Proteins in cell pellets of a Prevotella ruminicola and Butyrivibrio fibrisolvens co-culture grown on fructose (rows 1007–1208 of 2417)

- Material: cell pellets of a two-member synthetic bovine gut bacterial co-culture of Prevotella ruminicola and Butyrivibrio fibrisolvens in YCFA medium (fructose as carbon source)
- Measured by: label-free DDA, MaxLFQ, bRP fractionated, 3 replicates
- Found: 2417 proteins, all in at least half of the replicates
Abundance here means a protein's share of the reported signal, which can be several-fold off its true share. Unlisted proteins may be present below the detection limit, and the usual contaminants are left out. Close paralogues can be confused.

id	protein	matched species	abundance (ppm)	detected in
SHH02998.1	3-isopropylmalate dehydrogenase	Butyrivibrio fibrisolvens	130	3/3
SHH94402.1	carbamoyl-phosphate synthase large subunit	Butyrivibrio fibrisolvens	130	3/3
WP_013065329.1	hypothetical protein	Prevotella ruminicola	130	3/3
WP_013064193.1	TrpB-like pyridoxal phosphate-dependent enzyme		130	3/3
SHI03706.1	UDP-N-acetyl-D-galactosamine dehydrogenase	Butyrivibrio fibrisolvens	130	3/3
SHI77806.1	5-methyltetrahydrofolate--homocysteine methyltransferase	Butyrivibrio fibrisolvens	130	3/3
SHI12994.1	UDPglucose 6-dehydrogenase	Butyrivibrio fibrisolvens	130	3/3
SHI15088.1	RNA polymerase primary sigma factor	Butyrivibrio fibrisolvens	130	3/3
WP_013065581.1	cation-translocating P-type ATPase	Prevotella ruminicola	130	3/3
WP_041386011.1	M42 family metallopeptidase	Prevotella ruminicola	130	3/3
SHI18868.1	GAF domain-containing protein	Butyrivibrio fibrisolvens	130	3/3
WP_143040106.1	hypothetical protein	Prevotella ruminicola	130	3/3
SHH94686.1	hypothetical protein SAMN02745229_01284	Butyrivibrio fibrisolvens	130	3/3
WP_013064872.1	guanylate kinase		130	2/3
SHI15803.1	hypothetical protein SAMN02745229_01746	Butyrivibrio fibrisolvens	130	3/3
WP_148214894.1	hypothetical protein	Prevotella ruminicola	130	3/3
SHI11573.1	dipeptidase D	Butyrivibrio fibrisolvens	130	3/3
SHH67134.1	ferrous iron transport protein B	Butyrivibrio fibrisolvens	130	3/3
SHI52630.1	glycerol kinase	Butyrivibrio fibrisolvens	130	3/3
SHH44155.1	Radical SAM superfamily enzyme, MoaA/NifB/PqqE/SkfB family	Butyrivibrio fibrisolvens	130	3/3
SHI25559.1	23S rRNA (uracil1939-C5)-methyltransferase	Butyrivibrio fibrisolvens	130	3/3
SHJ04078.1	hypothetical protein SAMN02745229_04015	Butyrivibrio fibrisolvens	130	3/3
WP_013064992.1	hypothetical protein		130	3/3
WP_033151423.1	DUF4827 domain-containing protein		130	3/3
SHI13895.1	hypothetical protein SAMN02745229_01656	Butyrivibrio fibrisolvens	130	3/3
SHI89980.1	SecD/SecF fusion protein	Butyrivibrio fibrisolvens	130	3/3
WP_013064109.1	4-hydroxy-tetrahydrodipicolinate synthase		130	3/3
WP_013064578.1	cytidylate kinase-like family protein		130	3/3
SHJ02465.1	hypothetical protein SAMN02745229_03990	Butyrivibrio fibrisolvens	130	3/3
SHH13842.1	cystathione beta-lyase	Butyrivibrio fibrisolvens	130	3/3
WP_013063198.1	hypothetical protein		130	3/3
WP_013063522.1	DUF4960 domain-containing protein		130	3/3
WP_013064955.1	SIMPL domain-containing protein		130	3/3
SHI31892.1	Glycosyltransferase involved in cell wall bisynthesis	Butyrivibrio fibrisolvens	130	3/3
WP_143040111.1	CUB domain-containing protein	Prevotella ruminicola	130	3/3
SHI34871.1	Alpha galactosidase A	Butyrivibrio fibrisolvens	130	3/3
SHI38613.1	haloacid dehalogenase-like hydrolase	Butyrivibrio fibrisolvens	130	3/3
SHH04570.1	hypothetical protein SAMN02745229_00079	Butyrivibrio fibrisolvens	130	3/3
WP_049769128.1	DUF4738 domain-containing protein	Prevotella ruminicola	130	3/3
WP_143040081.1	TolC family protein	Prevotella ruminicola	130	3/3
WP_013065511.1	dCMP deaminase family protein		130	2/3
SHH90525.1	Polysaccharide deacetylase	Butyrivibrio fibrisolvens	130	3/3
WP_028907269.1	alanine--tRNA ligase		130	3/3
SHJ00265.1	hypothetical protein SAMN02745229_03958	Butyrivibrio fibrisolvens	130	3/3
SHI13394.1	ABC-type multidrug transport system, ATPase and permease component	Butyrivibrio fibrisolvens	130	3/3
SHJ12158.1	hypothetical protein SAMN02745229_04124, partial	Butyrivibrio fibrisolvens	130	3/3
WP_033151027.1	ATP-dependent Clp protease ATP-binding subunit ClpX		130	3/3
WP_013064696.1	TonB-dependent receptor	Prevotella ruminicola	130	3/3
WP_013063379.1	phosphoglucosamine mutase		130	3/3
SHI15347.1	purine-binding chemotaxis protein CheW	Butyrivibrio fibrisolvens	130	3/3
WP_013065084.1	DNA-binding protein	Prevotella ruminicola	130	3/3
SHI90179.1	methionyl-tRNA formyltransferase	Butyrivibrio fibrisolvens	130	3/3
SHI18440.1	Enterochelin esterase	Butyrivibrio fibrisolvens	120	3/3
SHH67449.1	hypothetical protein SAMN02745229_00774	Butyrivibrio fibrisolvens	120	3/3
SHI38394.1	ABC-type glycerol-3-phosphate transport system, substrate-binding protein	Butyrivibrio fibrisolvens	120	2/3
WP_033151401.1	ATP phosphoribosyltransferase		120	3/3
WP_013064665.1	rod shape-determining protein		120	3/3
WP_041385868.1	endonuclease	Prevotella ruminicola	120	3/3
WP_041385674.1	carbamoyl-phosphate synthase (glutamine-hydrolyzing) large subunit	Prevotella ruminicola	120	3/3
SHI48752.1	Protein of unknown function	Butyrivibrio fibrisolvens	120	3/3
SHH82358.1	glutamine amidotransferase	Butyrivibrio fibrisolvens	120	3/3
WP_013065607.1	glycosyl hydrolase 43 family protein	Prevotella ruminicola	120	3/3
WP_013064036.1	SusD/RagB family nutrient-binding outer membrane lipoprotein	Prevotella ruminicola	120	3/3
SHI28500.1	flagellar assembly factor FliW	Butyrivibrio fibrisolvens	120	3/3
WP_013064081.1	hypothetical protein	Prevotella ruminicola	120	3/3
WP_013065376.1	alpha/beta hydrolase		120	3/3
SHI19994.1	glucuronate isomerase	Butyrivibrio fibrisolvens	120	3/3
WP_013063775.1	peptidase S41	Prevotella ruminicola	120	3/3
WP_013063397.1	carbohydrate kinase	Prevotella ruminicola	120	3/3
SHI58472.1	1-deoxy-D-xylulose 5-phosphate reductoisomerase	Butyrivibrio fibrisolvens	120	3/3
WP_013064653.1	lytic transglycosylase domain-containing protein	Prevotella ruminicola	120	3/3
SHI70739.1	cellobiose phosphorylase	Butyrivibrio fibrisolvens	120	3/3
SHI50159.1	tRNA (guanine-N7-)-methyltransferase	Butyrivibrio fibrisolvens	120	3/3
WP_148214888.1	carboxylesterase family protein	Prevotella ruminicola	120	3/3
SHI95775.1	glutamine synthetase	Butyrivibrio fibrisolvens	120	3/3
WP_013063560.1	methionine--tRNA ligase	Prevotella ruminicola	120	3/3
WP_049769068.1	hypothetical protein	Prevotella ruminicola	120	3/3
WP_013064051.1	(d)CMP kinase	Prevotella ruminicola	120	3/3
WP_013065731.1	adenylosuccinate synthase	Prevotella ruminicola	120	3/3
WP_013064110.1	lactate utilization protein	Prevotella ruminicola	120	3/3
SHI92549.1	hypothetical protein SAMN02745229_03849	Butyrivibrio fibrisolvens	120	3/3
SHI24452.1	indolepyruvate ferredoxin oxidoreductase alpha subunit	Butyrivibrio fibrisolvens	120	3/3
SHH84669.1	NAD(P)H-dependent flavin oxidoreductase YrpB, nitropropane dioxygenase family	Butyrivibrio fibrisolvens	120	3/3
SHH12410.1	putative aldouronate transport system permease protein	Butyrivibrio fibrisolvens	120	3/3
WP_013064883.1	S46 family peptidase	Prevotella ruminicola	120	3/3
SHH06861.1	multiple sugar transport system substrate-binding protein	Butyrivibrio fibrisolvens	120	3/3
SHI25352.1	ribonuclease-3 family protein	Butyrivibrio fibrisolvens	120	3/3
WP_013064825.1	UDP-3-O-(3-hydroxymyristoyl)glucosamine N-acyltransferase		120	3/3
WP_041386364.1	hypothetical protein	Prevotella ruminicola	120	3/3
SHH83063.1	aspartate carbamoyltransferase	Butyrivibrio fibrisolvens	120	3/3
WP_013064632.1	SusC/RagA family TonB-linked outer membrane protein	Prevotella ruminicola	120	3/3
WP_143040089.1	transglutaminase domain-containing protein	Prevotella ruminicola	120	3/3
SHI18631.1	GTP cyclohydrolase I	Butyrivibrio fibrisolvens	120	3/3
WP_041385637.1	LysM peptidoglycan-binding domain-containing protein	Prevotella ruminicola	120	3/3
WP_013065193.1	DNA-directed RNA polymerase subunit beta		120	3/3
WP_013065072.1	1-deoxy-D-xylulose-5-phosphate reductoisomerase		120	3/3
SHI80663.1	Glycosyltransferase involved in cell wall bisynthesis	Butyrivibrio fibrisolvens	120	3/3
SHH70154.1	hypothetical protein SAMN02745229_00868	Butyrivibrio fibrisolvens	120	3/3
SHI39901.1	trk system potassium uptake protein TrkA	Butyrivibrio fibrisolvens	120	3/3
WP_013063311.1	fumarylacetoacetate hydrolase family protein		120	3/3
WP_013063981.1	VWA domain-containing protein	Prevotella ruminicola	120	2/3
SHI55562.1	alpha-N-arabinofuranosidase	Butyrivibrio fibrisolvens	120	3/3
WP_013064172.1	mannonate dehydratase		120	3/3
SHH44599.1	hypothetical protein SAMN02745229_00463	Butyrivibrio fibrisolvens	120	2/3
WP_013063464.1	adenylosuccinate lyase		120	3/3
WP_013065499.1	NADH:ubiquinone reductase (Na(+)-transporting) subunit F	Prevotella ruminicola	120	3/3
SHI25876.1	SCP-2 sterol transfer family protein	Butyrivibrio fibrisolvens	120	3/3
WP_041386167.1	RagB/SusD family nutrient uptake outer membrane protein	Prevotella ruminicola	120	3/3
SHH56011.1	trk system potassium uptake protein TrkA	Butyrivibrio fibrisolvens	120	3/3
SHI45745.1	tRNA A37 threonylcarbamoyladenosine dehydratase	Butyrivibrio fibrisolvens	120	2/3
SHI80502.1	RND family efflux transporter, MFP subunit	Butyrivibrio fibrisolvens	120	3/3
SHI56194.1	DNA polymerase-3 subunit beta	Butyrivibrio fibrisolvens	120	3/3
WP_041386412.1	TonB-dependent receptor	Prevotella ruminicola	120	3/3
SHI92127.1	molecular chaperone Hsp33	Butyrivibrio fibrisolvens	120	3/3
SHH68784.1	pantoate--beta-alanine ligase	Butyrivibrio fibrisolvens	120	3/3
SHI21902.1	alpha-glucosidase	Butyrivibrio fibrisolvens	120	3/3
SHI26160.1	beta-galactosidase	Butyrivibrio fibrisolvens	110	3/3
SHI20380.1	hypothetical protein SAMN02745229_02044	Butyrivibrio fibrisolvens	110	3/3
SHI11586.1	transcriptional regulator, TetR family	Butyrivibrio fibrisolvens	110	3/3
SHI24366.1	DNA-binding transcriptional regulator, GntR family	Butyrivibrio fibrisolvens	110	3/3
SHJ06838.1	Predicted acetyltransferase	Butyrivibrio fibrisolvens	110	3/3
WP_013064623.1	(E)-4-hydroxy-3-methylbut-2-enyl-diphosphate synthase	Prevotella ruminicola	110	3/3
WP_041385498.1	sensor histidine kinase	Prevotella ruminicola	110	3/3
SHI24356.1	isocitrate dehydrogenase (NADP)	Butyrivibrio fibrisolvens	110	3/3
WP_013063729.1	glycoside hydrolase family 2 protein	Prevotella ruminicola	110	3/3
WP_033150909.1	hypothetical protein		110	3/3
WP_013063334.1	integration host factor subunit beta		110	3/3
SHI80781.1	MoxR-like ATPase	Butyrivibrio fibrisolvens	110	3/3
WP_041386092.1	hypothetical protein	Prevotella ruminicola	110	3/3
SHI11286.1	hypothetical protein SAMN02745229_01479	Butyrivibrio fibrisolvens	110	3/3
SHI71044.1	methylthioribose-1-phosphate isomerase	Butyrivibrio fibrisolvens	110	3/3
SHI20664.1	Uncharacterized protein, UPF0297 family	Butyrivibrio fibrisolvens	110	3/3
SHH41431.1	hypothetical protein SAMN02745229_00382	Butyrivibrio fibrisolvens	110	3/3
SHI28631.1	peptidyl-tRNA hydrolase, PTH1 family	Butyrivibrio fibrisolvens	110	2/3
SHH47725.1	condensin subunit Smc	Butyrivibrio fibrisolvens	110	3/3
WP_013065133.1	translation initiation factor IF-2	Prevotella ruminicola	110	3/3
SHH82417.1	Uracil-DNA glycosylase	Butyrivibrio fibrisolvens	110	3/3
WP_013064280.1	tagaturonate reductase		110	3/3
SHI47077.1	arabinogalactan oligomer / maltooligosaccharide transport system permease protein	Butyrivibrio fibrisolvens	110	3/3
WP_041386292.1	acetyl-CoA carboxylase	Prevotella ruminicola	110	3/3
SHH04060.1	Uncharacterized protein, UPF0160 family	Butyrivibrio fibrisolvens	110	3/3
WP_033150812.1	uracil phosphoribosyltransferase		110	2/3
CS7B02G218600.1.cds1			110	3/3
WP_013064635.1	peptidylprolyl isomerase	Prevotella ruminicola	110	3/3
SHI28593.1	ATPase family associated with various cellular activities (AAA)	Butyrivibrio fibrisolvens	110	3/3
SHI22971.1	Holliday junction DNA helicase subunit RuvB	Butyrivibrio fibrisolvens	110	3/3
WP_013064590.1	Fe-S cluster assembly ATPase SufC		110	3/3
SHI24196.1	alanine racemase	Butyrivibrio fibrisolvens	110	3/3
WP_049769192.1	hypothetical protein	Prevotella ruminicola	110	3/3
SHH69707.1	protein of unknown function	Butyrivibrio fibrisolvens	110	3/3
WP_013065686.1	aspartate-semialdehyde dehydrogenase		110	3/3
WP_041385677.1	class I SAM-dependent rRNA methyltransferase		110	3/3
SHI82399.1	xylan 1,4-beta-xylosidase	Butyrivibrio fibrisolvens	110	2/3
WP_049769120.1	alpha/beta hydrolase		110	3/3
SHI32494.1	Glycosyltransferase family 10 (fucosyltransferase) C-term	Butyrivibrio fibrisolvens	110	3/3
SHI28314.1	Methyltransferase domain-containing protein	Butyrivibrio fibrisolvens	110	3/3
WP_013063173.1	hypothetical protein	Prevotella ruminicola	110	3/3
SHI26989.1	23S rRNA (cytosine1962-C5)-methyltransferase	Butyrivibrio fibrisolvens	110	2/3
SHI12912.1	4Fe-4S dicluster domain-containing protein	Butyrivibrio fibrisolvens	110	3/3
WP_080517222.1	arabinosidase	Prevotella ruminicola	110	3/3
SHH14251.1	hypothetical protein SAMN02745229_00341	Butyrivibrio fibrisolvens	110	3/3
SHH14493.1	hypothetical protein SAMN02745229_00347	Butyrivibrio fibrisolvens	110	3/3
SHI31753.1	Glycosyltransferase, catalytic subunit of cellulose synthase and poly-beta-1,6-N-acetylglucosamine synthase	Butyrivibrio fibrisolvens	110	3/3
SHI25453.1	glutamate N-acetyltransferase	Butyrivibrio fibrisolvens	110	3/3
WP_013064813.1	DUF4965 domain-containing protein	Prevotella ruminicola	110	3/3
SHI17585.1	tRNA threonylcarbamoyladenosine biosynthesis protein TsaE	Butyrivibrio fibrisolvens	110	3/3
SHH41887.1	orotate phosphoribosyltransferase	Butyrivibrio fibrisolvens	110	3/3
SHH87993.1	cell division protease FtsH	Butyrivibrio fibrisolvens	110	3/3
WP_033151381.1	galactose mutarotase		110	3/3
SHH89690.1	Response regulator receiver domain-containing protein	Butyrivibrio fibrisolvens	110	3/3
CS4B02G069300.1			110	3/3
SHH94175.1	starch synthase	Butyrivibrio fibrisolvens	110	3/3
WP_013063507.1	beta-glycosidase	Prevotella ruminicola	110	3/3
SHI82102.1	ribose transport system ATP-binding protein	Butyrivibrio fibrisolvens	110	3/3
WP_041385624.1	M3 family metallopeptidase	Prevotella ruminicola	110	3/3
WP_013065720.1	S9 family peptidase		110	3/3
SHI18734.1	ribose-phosphate pyrophosphokinase	Butyrivibrio fibrisolvens	110	3/3
WP_013064637.1	carbohydrate kinase	Prevotella ruminicola	110	3/3
SHI32701.1	radical SAM additional 4Fe4S-binding SPASM domain-containing protein	Butyrivibrio fibrisolvens	110	3/3
WP_013063171.1	NADH-quinone oxidoreductase subunit D	Prevotella ruminicola	110	3/3
WP_013064019.1	signal peptidase I	Prevotella ruminicola	110	3/3
SHH03040.1	preprotein translocase subunit YajC	Butyrivibrio fibrisolvens	110	3/3
SHI77936.1	F-type H+-transporting ATPase subunit gamma	Butyrivibrio fibrisolvens	110	3/3
SHI03892.1	dTDP-4-amino-4,6-dideoxygalactose transaminase	Butyrivibrio fibrisolvens	110	3/3
SHI97349.1	hypothetical protein SAMN02745229_03920	Butyrivibrio fibrisolvens	110	3/3
SHH53697.1	shikimate dehydrogenase	Butyrivibrio fibrisolvens	110	3/3
WP_013065666.1	RagB/SusD family nutrient uptake outer membrane protein		110	3/3
WP_013063268.1	glycine dehydrogenase subunit 2	Prevotella ruminicola	110	3/3
SHI52717.1	phosphate:Na+ symporter	Butyrivibrio fibrisolvens	110	3/3
WP_013063388.1	glycoside hydrolase family 43 protein		110	3/3
SHI92308.1	homoserine dehydrogenase	Butyrivibrio fibrisolvens	110	3/3
SHI03297.1	UDP-glucose 4-epimerase	Butyrivibrio fibrisolvens	110	3/3
SHI77776.1	acetolactate synthase, large subunit	Butyrivibrio fibrisolvens	110	3/3
WP_013063706.1	histidine-type phosphatase	Prevotella ruminicola	100	3/3
SHI20082.1	DNA-binding transcriptional regulator, XRE-family HTH domain	Butyrivibrio fibrisolvens	100	3/3
WP_013064029.1	dihydroxy-acid dehydratase	Prevotella ruminicola	100	3/3
WP_013063713.1	substrate-binding domain-containing protein	Prevotella ruminicola	100	3/3
WP_013065436.1	aspartate carbamoyltransferase regulatory subunit		100	3/3
SHI29034.1	methionyl aminopeptidase	Butyrivibrio fibrisolvens	100	3/3
WP_143040051.1	DUF4842 domain-containing protein	Prevotella ruminicola	100	3/3
SHI28078.1	phosphoribosylaminoimidazolecarboxamide formyltransferase / IMP cyclohydrolase	Butyrivibrio fibrisolvens	100	3/3
SHI25052.1	Acetyltransferase (GNAT) domain-containing protein	Butyrivibrio fibrisolvens	100	3/3